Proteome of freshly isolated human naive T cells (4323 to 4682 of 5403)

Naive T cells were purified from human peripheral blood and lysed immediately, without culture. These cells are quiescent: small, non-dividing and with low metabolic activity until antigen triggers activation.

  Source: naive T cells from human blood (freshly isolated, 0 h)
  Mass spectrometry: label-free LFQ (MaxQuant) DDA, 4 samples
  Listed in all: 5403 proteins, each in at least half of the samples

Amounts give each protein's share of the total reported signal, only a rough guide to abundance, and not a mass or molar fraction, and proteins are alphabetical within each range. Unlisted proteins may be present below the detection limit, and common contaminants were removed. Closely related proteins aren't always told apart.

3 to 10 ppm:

| Gene | Accession | Protein name |
| --- | --- | --- |
| AAR2 | Q9Y312 | Protein AAR2 homolog |
| ACTR8 | Q9H981 | Actin-related protein 8 |
| ADA2 | Q9NZK5 | Adenosine deaminase 2 |
| AFTPH | Q6ULP2 | Aftiphilin |
| AGPAT1 | Q99943 | 1-acyl-sn-glycerol-3-phosphate acyltransferase alpha |
| ALDH7A1 | P49419 | Alpha-aminoadipic semialdehyde dehydrogenase |
| ALKBH8 | Q96BT7 | tRNA (carboxymethyluridine(34)-5-O)-methyltransferase ALKBH8 |
| ANAPC1 | Q9H1A4 | Anaphase-promoting complex subunit 1 |
| APOL2 | Q9BQE5 | Apolipoprotein L2 |
| ARR3 | P36575 | Arrestin-C |
| ASL | P04424 | Argininosuccinate lyase |
| AUP1 | Q9Y679 | Lipid droplet-regulating VLDL assembly factor AUP1 |
| AZGP1 | P25311 | Zinc-alpha-2-glycoprotein |
| BACH2 | Q9BYV9 | Transcription regulator protein BACH2 |
| BAZ2A | Q9UIF9 | Bromodomain adjacent to zinc finger domain protein 2A |
| BCAS3 | Q9H6U6 | BCAS3 microtubule associated cell migration factor |
| BECN1 | Q14457 | Beclin-1 |
| BET1 | O15155 | BET1 homolog |
| BICD2 | Q8TD16 | Protein bicaudal D homolog 2 |
| BOLA3 | Q53S33 | BolA-like protein 3 |
| BRAF | P15056 | Serine/threonine-protein kinase B-raf |
| BTN3A2 | P78410 | Butyrophilin subfamily 3 member A2 |
| BUD13 | Q9BRD0 | BUD13 homolog |
| C16orf54 | Q6UWD8 | Transmembrane protein C16orf54 |
| CAAP1 | Q9H8G2 | Caspase activity and apoptosis inhibitor 1 |
| CACTIN | Q8WUQ7 | Splicing factor Cactin |
| CASC3 | O15234 | Protein CASC3 |
| CASK | O14936 | Peripheral plasma membrane protein CASK |
| CBX6 | O95503 | Chromobox protein homolog 6 |
| CCDC127 | Q96BQ5 | Coiled-coil domain-containing protein 127 |
| CCDC137 | Q6PK04 | Coiled-coil domain-containing protein 137 |
| CCDC43 | Q96MW1 | Coiled-coil domain-containing protein 43 |
| CD226 | Q15762 | CD226 antigen |
| CD46 | P15529 | Membrane cofactor protein |
| CDC26 | Q8NHZ8 | Anaphase-promoting complex subunit CDC26 |
| CDK17 | Q00537 | Cyclin-dependent kinase 17 |
| CDK2 | P24941 | Cyclin-dependent kinase 2 |
| CEP350 | Q5VT06 | Centrosome-associated protein 350 |
| CEP76 | Q8TAP6 | Centrosomal protein of 76 kDa |
| CFAP36 | Q96G28 | Cilia- and flagella-associated protein 36 |
| CHCHD7 | Q9BUK0 | Coiled-coil-helix-coiled-coil-helix domain-containing protein 7 |
| CHD1 | O14646 | Chromodomain-helicase-DNA-binding protein 1 |
| CHMP3 | Q9Y3E7 | Charged multivesicular body protein 3 |
| CHURC1-FNTB | B4DL54 | Protein farnesyltransferase subunit beta |
| CLASRP | Q8N2M8 | CLK4-associating serine/arginine rich protein |
| CLK3 | P49761 | Dual specificity protein kinase CLK3 |
| CLPTM1 | O96005 | Putative lipid scramblase CLPTM1 |
| CLTCL1 | P53675 | Clathrin heavy chain 2 |
| CLUH | O75153 | Clustered mitochondria protein homolog |
| CNTROB | Q8N137 | Centrobin |
| COG4 | Q9H9E3 | Conserved oligomeric Golgi complex subunit 4 |
| COG6 | Q9Y2V7 | Conserved oligomeric Golgi complex subunit 6 |
| COL6A1 | P12109 | Collagen alpha-1(VI) chain |
| COQ3 | Q9NZJ6 | Ubiquinone biosynthesis O-methyltransferase, mitochondrial |
| CORO2A | Q92828 | Coronin-2A |
| CTC1 | Q2NKJ3 | CST complex subunit CTC1 |
| DCP1B | Q8IZD4 | mRNA-decapping enzyme 1B |
| DCTN6 | O00399 | Dynactin subunit 6 |
| DDA1 | Q9BW61 | DET1- and DDB1-associated protein 1 |
| DDX20 | Q9UHI6 | Probable ATP-dependent RNA helicase DDX20 |
| DDX59 | Q5T1V6 | Probable ATP-dependent RNA helicase DDX59 |
| DENND4A | Q7Z401 | C-myc promoter-binding protein |
| DEPDC5 | O75140 | GATOR1 complex protein DEPDC5 |
| DNAJC21 | Q5F1R6 | DnaJ homolog subfamily C member 21 |
| DNAJC3 | Q13217 | DnaJ homolog subfamily C member 3 |
| DNAJC5 | Q9H3Z4 | DnaJ homolog subfamily C member 5 |
| DPH5 | Q9H2P9 | Diphthine methyl ester synthase |
| EARS2 | Q5JPH6 | Nondiscriminating glutamyl-tRNA synthetase EARS2, mitochondrial |
| EIF4EBP3 | O60516 | Eukaryotic translation initiation factor 4E-binding protein 3 |
| ELOVL1 | Q9BW60 | Very long chain fatty acid elongase 1 |
| ELP5 | Q8TE02 | Elongator complex protein 5 |
| ELP6 | Q0PNE2 | Elongator complex protein 6 |
| EMC4 | Q5J8M3 | ER membrane protein complex subunit 4 |
| EMC8 | O43402 | ER membrane protein complex subunit 8 |
| EP300 | Q09472 | Histone acetyltransferase p300 |
| ERCC2 | P18074 | General transcription and DNA repair factor IIH helicase subunit XPD |
| ERLEC1 | Q96DZ1 | Endoplasmic reticulum lectin 1 |
| EXOC6 | Q8TAG9 | Exocyst complex component 6 |
| F8A1 | P23610 | 40-kDa huntingtin-associated protein |
| FAM118A | Q9NWS6 | Protein FAM118A |
| FAM210A | Q96ND0 | Protein FAM210A |
| FASTKD5 | Q7L8L6 | FAST kinase domain-containing protein 5, mitochondrial |
| FBXO4 | Q9UKT5 | F-box only protein 4 |
| FDFT1 | P37268 | Squalene synthase |
| FOCAD | Q5VW36 | Focadhesin |
| FOXJ3 | Q9UPW0 | Forkhead box protein J3 |
| GALE | Q14376 | UDP-glucose 4-epimerase |
| GCSH | P23434 | Glycine cleavage system H protein, mitochondrial |
| GLE1 | Q53GS7 | mRNA export factor GLE1 |
| GLMN | Q92990 | Glomulin |
| GNB1L | Q9BYB4 | Guanine nucleotide-binding protein subunit beta-like protein 1 |
| GNG10 | P50151 | Guanine nucleotide-binding protein G(I)/G(S)/G(O) subunit gamma-10 |
| GNS | P15586 | N-acetylglucosamine-6-sulfatase |
| GOLGA4 | Q13439 | Golgin subfamily A member 4 |
| GPAA1 | O43292 | GPI-anchor transamidase component GPAA1 |
| GRSF1 | Q12849 | G-rich sequence factor 1 |
| HACD2 | Q6Y1H2 | Very-long-chain (3R)-3-hydroxyacyl-CoA dehydratase 2 |
| HAUS5 | O94927 | HAUS augmin-like complex subunit 5 |
| HIF1AN | Q9NWT6 | Hypoxia-inducible factor 1-alpha inhibitor |
| IGHD | P01880 | Immunoglobulin heavy constant delta |
| IGHV4-38-2/IGHV4-30-4/IGHV4-61/… | P0DP08 | Immunoglobulin heavy variable 4-38-2 |
| IGSF8 | Q969P0 | Immunoglobulin superfamily member 8 |
| ING3 | Q9NXR8 | Inhibitor of growth protein 3 |
| IQSEC1 | Q6DN90 | IQ motif and SEC7 domain-containing protein 1 |
| IRF4 | Q15306 | Interferon regulatory factor 4 |
| ITK | Q08881 | Tyrosine-protein kinase ITK/TSK |
| JMJD6 | Q6NYC1 | Bifunctional arginine demethylase and lysyl-hydroxylase JMJD6 |
| KAT5 | Q92993 | Histone acetyltransferase KAT5 |
| KDM5A | P29375 | Lysine-specific demethylase 5A |
| KDM8 | Q8N371 | Bifunctional peptidase and arginyl-hydroxylase JMJD5 |
| KLF12 | Q9Y4X4 | Krueppel-like factor 12 |
| LARP4B | Q92615 | La-related protein 4B |
| LDB1 | Q86U70 | LIM domain-binding protein 1 |
| LIX1L | Q8IVB5 | LIX1-like protein |
| LRRC8C | Q8TDW0 | Volume-regulated anion channel subunit LRRC8C |
| LTN1 | O94822 | E3 ubiquitin-protein ligase listerin |
| LUZP1 | Q86V48 | Leucine zipper protein 1 |
| MADD | Q8WXG6 | MAP kinase-activating death domain protein |
| MAF1 | Q9H063 | Repressor of RNA polymerase III transcription MAF1 homolog |
| MAN1C1 | Q9NR34 | Mannosyl-oligosaccharide 1,2-alpha-mannosidase IC |
| MAN2A1 | Q16706 | Alpha-mannosidase 2 |
| MAP2K7 | O14733 | Dual specificity mitogen-activated protein kinase kinase 7 |
| MAP3K3 | Q99759 | Mitogen-activated protein kinase kinase kinase 3 |
| MAP3K7 | O43318 | Mitogen-activated protein kinase kinase kinase 7 |
| MAP4K4 | G5E948 | non-specific serine/threonine protein kinase |
| MCAT | Q8IVS2 | Malonyl-CoA-acyl carrier protein transacylase, mitochondrial |
| MED16 | Q9Y2X0 | Mediator of RNA polymerase II transcription subunit 16 |
| MED24 | O75448 | Mediator of RNA polymerase II transcription subunit 24 |
| MED29 | Q9NX70 | Mediator of RNA polymerase II transcription subunit 29 |
| MED6 | O75586 | Mediator of RNA polymerase II transcription subunit 6 |
| MIS12 | Q9H081 | Protein MIS12 homolog |
| MKKS | Q9HB66 | Alternative protein MKKS |
| MLLT1 | Q03111 | Protein ENL |
| MLLT3 | P42568 | Protein AF-9 |
| MOCS2 | O96033 | Molybdopterin synthase sulfur carrier subunit |
| MPP1 | Q00013 | 55 kDa erythrocyte membrane protein |
| MPRIP | H0Y2S9 | Myosin phosphatase Rho interacting protein |
| MRPL32 | Q9BYC8 | Large ribosomal subunit protein bL32m |
| MRPL40 | Q9NQ50 | Large ribosomal subunit protein mL40 |
| MRPL51 | Q4U2R6 | Large ribosomal subunit protein mL51 |
| MRPS15 | P82914 | Small ribosomal subunit protein uS15m |
| MRPS26 | Q9BYN8 | Small ribosomal subunit protein mS26 |
| MRRF | Q96E11 | Ribosome-recycling factor, mitochondrial |
| MSL3/MSL3B | Q8N5Y2 | MSL complex subunit 3 |
| MT-ND4 | P03905 | NADH-ubiquinone oxidoreductase chain 4 |
| MTMR14 | Q8NCE2 | Phosphatidylinositol-3,5-bisphosphate 3-phosphatase MTMR14 |
| MTMR3 | Q13615 | Phosphatidylinositol-3,5-bisphosphate 3-phosphatase MTMR3 |
| MVB12A | Q96EY5 | Multivesicular body subunit 12A |
| MVK | Q03426 | Mevalonate kinase |
| MZT2B/MZT2A | Q6NZ67 | Mitotic-spindle organizing protein 2B |
| NAA20 | P61599 | N-alpha-acetyltransferase 20 |
| NDE1 | Q9NXR1 | Nuclear distribution protein nudE homolog 1 |
| NDUFA1 | O15239 | NADH dehydrogenase [ubiquinone] 1 alpha subcomplex subunit 1 |
| NDUFV3 | P56181 | NADH dehydrogenase [ubiquinone] flavoprotein 3, mitochondrial |
| NFKBIE | O00221 | NF-kappa-B inhibitor epsilon |
| NHLRC2 | Q8NBF2 | NHL repeat-containing protein 2 |
| NQO2 | P16083 | Ribosyldihydronicotinamide dehydrogenase [quinone] |
| NRDE2 | Q9H7Z3 | Nuclear exosome regulator NRDE2 |
| NSMCE4A | Q9NXX6 | Non-structural maintenance of chromosomes element 4 homolog A |
| NUDT14 | O95848 | Uridine diphosphate glucose pyrophosphatase NUDT14 |
| NUDT9 | Q9BW91 | ADP-ribose pyrophosphatase, mitochondrial |
| NVL | O15381 | Nuclear valosin-containing protein-like |
| NXT1 | Q9UKK6 | NTF2-related export protein 1 |
| OAS1 | P00973 | 2'-5'-oligoadenylate synthase 1 |
| OFD1 | O75665 | Centriole and centriolar satellite protein OFD1 |
| OMA1 | Q96E52 | Metalloendopeptidase OMA1, mitochondrial |
| ORMDL1/ORMDL2 | Q9P0S3 | ORM1-like protein 1 |
| OXLD1 | Q5BKU9 | Oxidoreductase-like domain-containing protein 1 |
| PAN2 | Q504Q3 | PAN2-PAN3 deadenylation complex catalytic subunit PAN2 |
| PARG | Q86W56 | Poly(ADP-ribose) glycohydrolase |
| PASK | Q96RG2 | PAS domain-containing serine/threonine-protein kinase |
| PDE3B | Q13370 | cGMP-inhibited 3',5'-cyclic phosphodiesterase 3B |
| PHF11 | Q9UIL8 | PHD finger protein 11 |
| PHF20L1 | A8MW92 | PHD finger protein 20-like protein 1 |
| PHF8 | Q9UPP1 | Histone lysine demethylase PHF8 |
| PIGK | Q92643 | GPI-anchor transamidase |
| PIK3C2A | O00443 | Phosphatidylinositol 4-phosphate 3-kinase C2 domain-containing subunit alpha |
| PIK3IP1 | Q96FE7 | Phosphoinositide-3-kinase-interacting protein 1 |
| PIK3R2 | O00459 | Phosphatidylinositol 3-kinase regulatory subunit beta |
| PMS2 | P54278 | Mismatch repair endonuclease PMS2 |
| POC5 | Q8NA72 | Centrosomal protein POC5 |
| POLD2 | P49005 | DNA polymerase delta subunit 2 |
| POLR3C | Q9BUI4 | DNA-directed RNA polymerase III subunit RPC3 |
| POT1 | Q9NUX5 | Protection of telomeres protein 1 |
| PREX1 | Q8TCU6 | Phosphatidylinositol 3,4,5-trisphosphate-dependent Rac exchanger 1 protein |
| PRG4 | Q92954 | Proteoglycan 4 |
| PRMT2 | P55345 | Protein arginine N-methyltransferase 2 |
| PRXL2A | Q9BRX8 | Peroxiredoxin-like 2A |
| PSMG4 | Q5JS54 | Proteasome assembly chaperone 4 |
| PTEN | P60484 | Phosphatidylinositol 3,4,5-trisphosphate 3-phosphatase and dual-specificity protein phosphatase PTEN |
| PTMS | P20962 | Parathymosin |
| PTRH2 | Q9Y3E5 | Peptidyl-tRNA hydrolase 2, mitochondrial |
| PUS7 | Q96PZ0 | Pseudouridylate synthase 7 homolog |
| RAB11A | P62491 | Ras-related protein Rab-11A |
| RAB5A | P20339 | Ras-related protein Rab-5A |
| RAB9A | P51151 | Ras-related protein Rab-9A |
| RAD1 | O60671 | Cell cycle checkpoint protein RAD1 |
| RALGAPA1 | Q6GYQ0 | Ral GTPase-activating protein subunit alpha-1 |
| RALGAPA2 | Q2PPJ7 | Ral GTPase-activating protein subunit alpha-2 |
| RANBP10 | Q6VN20 | Ran-binding protein 10 |
| RAP1GAP2 | Q684P5 | Rap1 GTPase-activating protein 2 |
| RBM4B | Q9BQ04 | RNA-binding protein 4B |
| RESF1 | Q9HCM1 | Retroelement silencing factor 1 |
| RFK | Q969G6 | Riboflavin kinase |
| RMND5A | Q9H871 | E3 ubiquitin-protein transferase RMND5A |
| RPP25 | Q9BUL9 | Ribonuclease P protein subunit p25 |
| RPP38 | P78345 | Ribonuclease P protein subunit p38 |
| RPS6KB2 | Q9UBS0 | Ribosomal protein S6 kinase beta-2 |
| RRM1 | P23921 | Ribonucleoside-diphosphate reductase large subunit |
| RSL24D1 | Q9UHA3 | Probable ribosome biogenesis protein RLP24 |
| RUSF1 | Q96GQ5 | RUS family member 1 |
| S100B | P04271 | Protein S100-B |
| SAR1B | Q9Y6B6 | Small COPII coat GTPase SAR1B |
| SARM1 | Q6SZW1 | NAD(+) hydrolase SARM1 |
| SDHD | O14521 | Succinate dehydrogenase [ubiquinone] cytochrome b small subunit, mitochondrial |
| SELENOM | Q8WWX9 | Selenoprotein M |
| SELENOO | Q9BVL4 | Protein adenylyltransferase SelO, mitochondrial |
| SESN3 | P58005 | Sestrin-3 |
| SETX | Q7Z333 | Probable helicase senataxin |
| SH3BP5 | O60239 | SH3 domain-binding protein 5 |
| SIRT1 | Q96EB6 | NAD-dependent protein deacetylase sirtuin-1 |
| SIRT2 | Q8IXJ6 | NAD-dependent protein deacetylase sirtuin-2 |
| SIRT7 | Q9NRC8 | NAD-dependent protein deacetylase sirtuin-7 |
| SLC27A4 | Q6P1M0 | Long-chain fatty acid transport protein 4 |
| SLC30A9 | Q6PML9 | Proton-coupled zinc antiporter SLC30A9, mitochondrial |
| SLMAP | Q14BN4 | Sarcolemmal membrane-associated protein |
| SMYD3 | Q9H7B4 | Histone-lysine N-methyltransferase SMYD3 |
| SNRK | Q9NRH2 | SNF-related serine/threonine-protein kinase |
| SNX15 | Q9NRS6 | Sorting nexin-15 |
| SOS1 | Q07889 | Son of sevenless homolog 1 |
| SPAST | Q9UBP0 | Spastin |
| SRA1 | Q9HD15 | Steroid receptor RNA activator 1 |
| SRBD1 | Q8N5C6 | S1 RNA-binding domain-containing protein 1 |
| STARD7 | Q9NQZ5 | StAR-related lipid transfer protein 7, mitochondrial |
| STX16 | O14662 | Syntaxin-16 |
| STX6 | O43752 | Syntaxin-6 |
| SURF1 | Q15526 | Surfeit locus protein 1 |
| SYNGR2 | O43760 | Synaptogyrin-2 |
| TAF6L | Q9Y6J9 | TAF6-like RNA polymerase II p300/CBP-associated factor-associated factor 65 kDa subunit 6L |
| TANGO2 | Q6ICL3 | Transport and Golgi organization protein 2 homolog |
| TBC1D24 | Q9ULP9 | TBC1 domain family member 24 |
| TBCK | Q8TEA7 | TBC domain-containing protein kinase-like protein |
| TCF25 | Q9BQ70 | Ribosome quality control complex subunit TCF25 |
| TCIRG1 | Q13488 | V-type proton ATPase 116 kDa subunit a 3 |
| THAP4 | Q8WY91 | Peroxynitrite isomerase THAP4 |
| THG1L | Q9NWX6 | Probable tRNA(His) guanylyltransferase |
| TIMMDC1 | Q9NPL8 | Complex I assembly factor TIMMDC1, mitochondrial |
| TINF2 | H0YKG7 |  |
| TMED1 | Q13445 | Transmembrane emp24 domain-containing protein 1 |
| TMEM230 | Q96A57 | Transmembrane protein 230 |
| TMF1 | P82094 | TATA element modulatory factor |
| TMIGD2 | Q96BF3 | Transmembrane and immunoglobulin domain-containing protein 2 |
| TMOD2 | Q9NZR1 | Tropomodulin-2 |
| TMX2 | Q9Y320 | Thioredoxin-related transmembrane protein 2 |
| TRAM1 | Q15629 | Translocating chain-associated membrane protein 1 |
| TRMT2A | Q8IZ69 | tRNA (uracil-5-)-methyltransferase homolog A |
| TSEN34 | Q9BSV6 | tRNA-splicing endonuclease subunit Sen34 |
| TTC3 | P53804 | E3 ubiquitin-protein ligase TTC3 |
| TTC33 | Q6PID6 | Tetratricopeptide repeat protein 33 |
| TTC5 | Q8N0Z6 | Tetratricopeptide repeat protein 5 |
| UBAC2 | Q8NBM4 | Ubiquitin-associated domain-containing protein 2 |
| UBE4A | Q14139 | Ubiquitin conjugation factor E4 A |
| UBE4B | O95155 | Ubiquitin conjugation factor E4 B |
| UBR2 | Q8IWV8 | E3 ubiquitin-protein ligase UBR2 |
| ULK3 | Q6PHR2 | Serine/threonine-protein kinase ULK3 |
| USP36 | Q9P275 | Ubiquitin carboxyl-terminal hydrolase 36 |
| VAMP5 | O95183 | Vesicle-associated membrane protein 5 |
| VAMP7 | P51809 | Vesicle-associated membrane protein 7 |
| VARS2 | Q5ST30 | Valine--tRNA ligase, mitochondrial |
| VIPAS39 | Q9H9C1 | Spermatogenesis-defective protein 39 homolog |
| VMAC | Q2NL98 | Vimentin-type intermediate filament-associated coiled-coil protein |
| VPS13A | Q96RL7 | Intermembrane lipid transfer protein VPS13A |
| VPS41 | P49754 | Vacuolar protein sorting-associated protein 41 homolog |
| WDR13 | Q9H1Z4 | WD repeat-containing protein 13 |
| XIAP | P98170 | E3 ubiquitin-protein ligase XIAP |
| YJU2 | Q9BW85 | Splicing factor YJU2 |
| ZCCHC17 | Q9NP64 | Zinc finger CCHC domain-containing protein 17 |
| ZFYVE19 | Q96K21 | Abscission/NoCut checkpoint regulator |
| ZNF330 | Q9Y3S2 | Zinc finger protein 330 |
| ZNF652 | Q9Y2D9 | Zinc finger protein 652 |

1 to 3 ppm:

| Symbol | Protein id | Protein name |
| --- | --- | --- |
| ABCC1 | P33527 | Multidrug resistance-associated protein 1 |
| ACBD6 | Q9BR61 | Acyl-CoA-binding domain-containing protein 6 |
| AKTIP | Q9H8T0 | AKT-interacting protein |
| ALG8 | Q9BVK2 | Dolichyl pyrophosphate Glc1Man9GlcNAc2 alpha-1,3-glucosyltransferase |
| ANO6 | Q4KMQ2 | Anoctamin-6 |
| ARMC6 | Q6NXE6 | Armadillo repeat-containing protein 6 |
| ATPAF1 | Q5TC12 | ATP synthase mitochondrial F1 complex assembly factor 1 |
| ATXN7L3B | Q96GX2 | Ataxin-7-like protein 3B |
| B3GLCT | Q6Y288 | Beta-1,3-glucosyltransferase |
| BLOC1S6 | Q9UL45 | Biogenesis of lysosome-related organelles complex 1 subunit 6 |
| BPI | P17213 | Bactericidal permeability-increasing protein |
| CBX7 | O95931 | Chromobox protein homolog 7 |
| CDK2AP1/CDK2AP2 | O14519 | Cyclin-dependent kinase 2-associated protein 1 |
| CHMP2B | Q9UQN3 | Charged multivesicular body protein 2b |
| CIC | Q96RK0 | Protein capicua homolog |
| CLK1 | P49759 | Dual specificity protein kinase CLK1 |
| CNN3 | Q15417 | Calponin-3 |
| COIL | P38432 | Coilin |
| DDHD2 | O94830 | Triacylglycerol hydrolase DDHD2 |
| DGAT1 | O75907 | Diacylglycerol O-acyltransferase 1 |
| DMAC1 | Q96GE9 | Distal membrane-arm assembly complex protein 1 |
| DNAAF5 | Q86Y56 | Dynein axonemal assembly factor 5 |
| DPY19L1 | Q2PZI1 | Protein C-mannosyl-transferase DPY19L1 |
| EMB | Q6PCB8 | Embigin |
| ERI1 | Q8IV48 | 3'-5' exoribonuclease 1 |
| ESS2 | Q96DF8 | Splicing factor ESS-2 homolog |
| GABPB1 | Q06547 | GA-binding protein subunit beta-1 |
| GIPC1 | O14908 | PDZ domain-containing protein GIPC1 |
| GOPC | Q9HD26 | Golgi-associated PDZ and coiled-coil motif-containing protein |
| GPR183 | P32249 | G-protein coupled receptor 183 |
| GTF2A2 | P52657 | Transcription initiation factor IIA subunit 2 |
| HAUS6 | Q7Z4H7 | HAUS augmin-like complex subunit 6 |
| HCFC2 | Q9Y5Z7 | Host cell factor 2 |
| HLTF | Q14527 | Helicase-like transcription factor |
| HSCB | Q8IWL3 | Iron-sulfur cluster co-chaperone protein HscB |
| IGHV1-46 | P01743 | Immunoglobulin heavy variable 1-46 |
| ITGB1BP1 | O14713 | Integrin beta-1-binding protein 1 |
| KAT2A | Q92830 | Histone acetyltransferase KAT2A |
| KLF2 | Q9Y5W3 | Krueppel-like factor 2 |
| KRIT1 | O00522 | Krev interaction trapped protein 1 |
| MAFK | O60675 | Transcription factor MafK |
| MAP3K5 | Q99683 | Mitogen-activated protein kinase kinase kinase 5 |
| MARF1 | Q9Y4F3 | Meiosis regulator and mRNA stability factor 1 |
| MARK3 | P27448 | MAP/microtubule affinity-regulating kinase 3 |
| MED20 | Q9H944 | Mediator of RNA polymerase II transcription subunit 20 |
| MNAT1 | P51948 | CDK-activating kinase assembly factor MAT1 |
| MORF4L2 | Q15014 | Mortality factor 4-like protein 2 |
| MTERF4 | Q7Z6M4 | Transcription termination factor 4, mitochondrial |
| NABP2 | Q9BQ15 | SOSS complex subunit B1 |
| NCOA2 | Q15596 | Nuclear receptor coactivator 2 |
| NDC1 | Q9BTX1 | Nucleoporin NDC1 |
| NPTN | Q9Y639 | Neuroplastin |
| NUP42 | O15504 | Nucleoporin NUP42 |
| PAXIP1 | Q6ZW49 | PAX-interacting protein 1 |
| PBX2 | P40425 | Pre-B-cell leukemia transcription factor 2 |
| PDXDC1 | Q6P996 | Pyridoxal-dependent decarboxylase domain-containing protein 1 |
| PKNOX1 | P55347 | Homeobox protein PKNOX1 |
| PLEK | P08567 | Pleckstrin |
| PRMT9 | Q6P2P2 | Protein arginine N-methyltransferase 9 |
| PTK2 | Q05397 | Focal adhesion kinase 1 |
| RAB28 | P51157 | Ras-related protein Rab-28 |
| RENBP | P51606 | N-acylglucosamine 2-epimerase |
| RNF220 | Q5VTB9 | E3 ubiquitin-protein ligase RNF220 |
| SESN2 | P58004 | Sestrin-2 |
| SETD2 | Q9BYW2 | Histone-lysine N-methyltransferase SETD2 |
| SLC30A7 | Q8NEW0 | Zinc transporter 7 |
| SMG9 | Q9H0W8 | Nonsense-mediated mRNA decay factor SMG9 |
| STK17A | Q9UEE5 | Serine/threonine-protein kinase 17A |
| SUPT20H | Q8NEM7 | Transcription factor SPT20 homolog |
| TANK | Q92844 | TRAF family member-associated NF-kappa-B activator |
| TBPL1 | P62380 | TATA box-binding protein-like 1 |
| TEX264 | Q9Y6I9 | Testis-expressed protein 264 |
| TMEM192 | Q8IY95 | Transmembrane protein 192 |
| TNFRSF14 | Q92956 | Tumor necrosis factor receptor superfamily member 14 |
| TPD52 | P55327 | Tumor protein D52 |
| TRNAU1AP | Q9NX07 | tRNA selenocysteine 1-associated protein 1 |
| UBE2G2 | P60604 | Ubiquitin-conjugating enzyme E2 G2 |
| UBE2H | P62256 | Ubiquitin-conjugating enzyme E2 H |
| UBL7 | Q96S82 | Ubiquitin-like protein 7 |
| YTHDF3 | Q7Z739 | YTH domain-containing family protein 3 |